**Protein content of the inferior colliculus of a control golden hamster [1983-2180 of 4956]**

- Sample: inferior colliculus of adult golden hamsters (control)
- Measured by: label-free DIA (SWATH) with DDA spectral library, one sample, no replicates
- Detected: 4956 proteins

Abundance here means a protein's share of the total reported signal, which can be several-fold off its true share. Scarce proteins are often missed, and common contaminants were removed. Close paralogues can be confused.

rank	gene_or_accession	protein	abundance (ppm)
1983	Ubxn1	UBX domain-containing protein 1	18
1984	A0A1U8CEI0		18
1985	Phkb	Phosphorylase b kinase regulatory subunit	18
1986	Arhgap44	Rho GTPase-activating protein 44	18
1987	A0A1U7QI64		18
1988	LOC101835666	28S ribosomal protein S36, mitochondrial	18
1989	Iscu	Iron-sulfur cluster assembly enzyme ISCU	18
1990	Eif6	Eukaryotic translation initiation factor 6	18
1991	GNPDA1	Glucosamine-6-phosphate deaminase 1	18
1992	Vps18	Vacuolar protein sorting-associated protein 18 homolog	18
1993	Atp5s	ATP synthase subunit s, mitochondrial isoform X1	18
1994	G3bp2	Ras GTPase-activating protein-binding protein 2	18
1995	LOC101829167	Cystatin-C	18
1996	Dhx15	ATP-dependent RNA helicase DHX15	18
1997	Mtdh	Protein LYRIC	18
1998	A0A3Q0CNZ9		18
1999	Brsk1	Serine/threonine-protein kinase BRSK1 isoform X1	18
2000	Timm10b	Mitochondrial import inner membrane translocase subunit	18
2001	A0A3Q0DBC5		18
2002	A0A3Q0DB79		18
2003	Flii	Protein flightless-1 homolog	18
2004	A0A3Q0CK34		18
2005	A0A3Q0CYI1		18
2006	A0A3Q0CQH3		18
2007	Abi2	Abl interactor 2 isoform X22	18
2008	Wipi2	WD repeat domain phosphoinositide-interacting protein 2	18
2009	A0A1U8D2D8		18
2010	Adam11	LOW QUALITY PROTEIN: disintegrin and metalloproteinase domain-containing protein 11	18
2011	A0A1U8D3Q7		18
2012	A0A3Q0CDN6		18
2013	A0A3Q0CRE6		18
2014	Efr3b	Protein EFR3 homolog B	18
2015	Slc25a20	Mitochondrial carnitine/acylcarnitine carrier protein	18
2016	A0A3Q0CJT4		18
2017	A0A3Q0CL34		17
2018	A0A1U7QAI7		17
2019	Atp11b	Phospholipid-transporting ATPase	17
2020	Exoc3	Exocyst complex component 3	17
2021	Rcn1	Reticulocalbin-1	17
2022	Mrps27	28S ribosomal protein S27, mitochondrial isoform X2	17
2023	Arhgef12	Rho guanine nucleotide exchange factor 12	17
2024	Cx30	Gap junction protein	17
2025	A0A3Q0CM93		17
2026	Mettl7a	Methyltransferase-like protein 7A isoform X1	17
2027	Gpt2	alanine transaminase	17
2028	Wdr48	WD repeat-containing protein 48	17
2029	A0A3Q0D6B0		17
2030	Nbas	Neuroblastoma-amplified sequence isoform X5	17
2031	Marchf5	E3 ubiquitin-protein ligase MARCHF5	17
2032	A0A1U7QZG2		17
2033	A0A3Q0CNR5		17
2034	Hhatl	Protein-cysteine N-palmitoyltransferase HHAT-like protein isoform X1	17
2035	A0A3Q0CVU2		17
2036	Tmlhe	Trimethyllysine dioxygenase, mitochondrial	17
2037	Pabpc4	Polyadenylate-binding protein	17
2038	A0A1U8BQI4		17
2039	A0A3Q0CWN0		17
2040	A0A3Q0CWD1		17
2041	Cluh	Clustered mitochondria protein homolog	17
2042	A0A3Q0D8M5		17
2043	LOC101843810	Sodium channel protein	17
2044	A0A3Q0CLC2		17
2045	Rpe	Ribulose-phosphate 3-epimerase	17
2046	A0A3Q0D576		17
2047	Gale	UDP-glucose 4-epimerase	17
2048	A0A3Q0CFQ0		17
2049	A0A1U8CBW0		17
2050	Wdr77	Methylosome protein WDR77	17
2051	Lsm2	U6 snRNA-associated Sm-like protein LSm2	17
2052	A0A3Q0D250		17
2053	Nadsyn1	Glutamine-dependent NAD(+) synthetase	17
2054	UBE2I	SUMO-conjugating enzyme UBC9	17
2055	Plcg1	1-phosphatidylinositol 4,5-bisphosphate phosphodiesterase gamma	17
2056	A0A3Q0CN56		17
2057	Srr	Serine racemase	17
2058	Gpt	Alanine aminotransferase 1	17
2059	Lipe	Hormone-sensitive lipase	17
2060	A0A3Q0CYN2		17
2061	A0A1U7QXZ4		17
2062	Rnmt	mRNA cap guanine-N(7) methyltransferase	17
2063	Cavin1	Caveolae-associated protein 1 isoform X1	17
2064	Rps5	Small ribosomal subunit protein uS7	17
2065	A0A3Q0D8C3		17
2066	Gtf3c4	General transcription factor 3C polypeptide 4	17
2067	Slc38a3	Sodium-coupled neutral amino acid transporter 3	17
2068	Pam	Peptidyl-glycine alpha-amidating monooxygenase isoform X1	17
2069	Ddc	Aromatic-L-amino-acid decarboxylase	17
2070	Rbm22	Pre-mRNA-splicing factor RBM22	17
2071	Nisch	Nischarin	17
2072	Tmed2	Transmembrane emp24 domain-containing protein 2 isoform X2	17
2073	Spcs2	Signal peptidase complex subunit 2	17
2074	Emc3	ER membrane protein complex subunit 3	17
2075	Impdh2	Inosine-5'-monophosphate dehydrogenase	16
2076	Pik3r4	Phosphoinositide 3-kinase regulatory subunit 4	16
2077	Acy3	N-acyl-aromatic-L-amino acid amidohydrolase	16
2078	Glrx5	Glutaredoxin-related protein 5, mitochondrial	16
2079	Glg1	Golgi apparatus protein 1	16
2080	A0A3Q0DBM2		16
2081	A0A1U8CCX6		16
2082	Tia1	Cytotoxic granule associated RNA binding protein TIA1	16
2083	Arl8a	ADP-ribosylation factor-like protein 8A	16
2084	Nap1l5	Nucleosome assembly protein 1-like 5	16
2085	Aldh9a1	4-trimethylaminobutyraldehyde dehydrogenase	16
2086	Cotl1	Coactosin-like protein	16
2087	Cr1l	Complement component receptor 1-like protein isoform X3	16
2088	Mtx3	Metaxin	16
2089	Nrxn2	Neurexin-2	16
2090	Fdxr	NADPH:adrenodoxin oxidoreductase, mitochondrial	16
2091	Ufd1	Ubiquitin recognition factor in ER-associated degradation protein 1	16
2092	Lyrm4	LYR motif-containing protein 4 isoform X2	16
2093	A0A1U7QFE4		16
2094	Edc4	Enhancer of mRNA-decapping protein 4	16
2095	Syt3	Synaptotagmin-3	16
2096	A0A3Q0D3X9		16
2097	A0A3Q0D073		16
2098	Wdr20	WD repeat-containing protein 20	16
2099	Tom1	Target of Myb protein 1 isoform X1	16
2100	Eif5	Eukaryotic translation initiation factor 5	16
2101	Flot2	Flotillin	16
2102	Sat2	Diamine acetyltransferase 1	16
2103	Elmo1	Engulfment and Cell motility protein 1 isoform X1	16
2104	Ccdc22	Coiled-coil domain-containing protein 22	16
2105	A0A1U7R2F0		16
2106	Ostf1	Osteoclast-stimulating factor 1	16
2107	A0A3Q0CVR8		16
2108	Rbbp9	Serine hydrolase RBBP9	16
2109	Kcnc1	Potassium voltage-gated channel subfamily C member 1 isoform X2	16
2110	A0A1U7QXV8		16
2111	Pip4k2c	Phosphatidylinositol 5-phosphate 4-kinase type-2 gamma	16
2112	A0A1U8BSI0		16
2113	Pgrmc2	Membrane-associated progesterone receptor component 2	16
2114	Wasl	Actin nucleation-promoting factor WASL	16
2115	A0A3Q0CYM2		16
2116	Adgrl1	LOW QUALITY PROTEIN: adhesion G protein-coupled receptor L1	16
2117	Ensa	Alpha-endosulfine	16
2118	Zfr	Zinc finger RNA-binding protein	16
2119	Ntrk2	Tyrosine-protein kinase receptor	16
2120	Vps50	Syndetin isoform X1	16
2121	Ankmy2	Ankyrin repeat and MYND domain-containing protein 2	16
2122	A0A3Q0CMM0		16
2123	A0A3Q0CVX0		16
2124	A0A3Q0CE39		16
2125	Pithd1	PITH domain-containing protein 1	16
2126	Usp47	Ubiquitin carboxyl-terminal hydrolase 47	16
2127	A0A3Q0DDU7		16
2128	A0A1U8BSZ3		16
2129	A0A3Q0CDG2		15
2130	Tbc1d10b	TBC1 domain family member 10B	15
2131	A0A3Q0CPG5		15
2132	Txnrd2	thioredoxin-disulfide reductase (NADPH)	15
2133	LOC101842565	Ubiquinol-cytochrome-c reductase complex assembly factor 1 isoform X1	15
2134	Arhgef7	Rho guanine nucleotide exchange factor 7 isoform X2	15
2135	Tnpo3	Transportin-3	15
2136	Hspb1	Heat shock protein beta-1	15
2137	Zmpste24	CAAX prenyl protease	15
2138	Scamp3	Secretory carrier-associated membrane protein	15
2139	Ubl4a	Ubiquitin-like protein 4A	15
2140	ABCG2	Broad substrate specificity ATP-binding cassette transporter ABCG2	15
2141	Ccdc92	Coiled-coil domain-containing protein 92	15
2142	Nudt21	Cleavage and polyadenylation specificity factor subunit 5	15
2143	Gba	Glucosylceramidase	15
2144	A0A3Q0CGU7		15
2145	Rab8a	small monomeric GTPase	15
2146	Paip1	Polyadenylate-binding protein-interacting protein 1 isoform X1	15
2147	Ssr1	Translocon-associated protein subunit alpha	15
2148	A0A3Q0DD79		15
2149	A0A3Q0D6U2		15
2150	A0A1U7R5T2		15
2151	Gas7	Growth arrest-specific protein 7	15
2152	A0A3Q0D770		15
2153	Gna11	Guanine nucleotide-binding protein subunit alpha	15
2154	A0A3Q0CST7		15
2155	Rims1	Regulating synaptic membrane exocytosis protein 1 isoform X15	15
2156	Slc24a4	Sodium/potassium/calcium exchanger 4 isoform X2	15
2157	A0A1U7R1U2		15
2158	Wdr41	WD repeat-containing protein 41	15
2159	A0A3Q0D971		15
2160	A0A3Q0DC03		15
2161	LOC101835570	Cholesterol 24-hydroxylase	15
2162	Gamt	Guanidinoacetate N-methyltransferase	15
2163	Exoc5	Exocyst complex component 5	15
2164	LOC110339632	Polyadenylate-binding protein 1-like 2	15
2165	Kif1b	plus-end-directed kinesin ATPase	15
2166	Gbe1	1,4-alpha-glucan-branching enzyme	15
2167	Bcap31	B-cell receptor-associated protein	15
2168	Fam120a	Constitutive coactivator of PPAR-gamma-like protein 1	15
2169	Septin9	Septin-9	15
2170	Csnk1d	non-specific serine/threonine protein kinase	15
2171	CIRP	Cold-inducible RNA-binding protein	15
2172	Skiv2l	Superkiller complex protein 2	15
2173	Mylk	Myosin light chain kinase, smooth muscle	15
2174	Cep170b	Centrosomal protein of 170 kDa protein B isoform X2	15
2175	A0A3Q0CQY3		15
2176	Nrbp1	Nuclear receptor-binding protein	15
2177	Rab27b	small monomeric GTPase	15
2178	Elavl4	ELAV-like protein	15
2179	Ube4b	Ubiquitin conjugation factor E4	15
2180	Wdfy1	WD repeat and FYVE domain-containing protein 1	15